Tripeptidyl-peptidase 2 (LOC100798235) in Glycine max

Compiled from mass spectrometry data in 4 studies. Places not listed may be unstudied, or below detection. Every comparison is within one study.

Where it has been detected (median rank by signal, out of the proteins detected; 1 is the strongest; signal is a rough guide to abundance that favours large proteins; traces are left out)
• root: no. 150 of 5500 (1 study)
• radicle: no. 230 of 3100 (1 study)
• leaf: no. 880 of 1900 (1 study)
• tofu: no. 820 of 1300 (1 study)
• miso (microbial community with Glycine max): no. 760 of 1200 (1 study)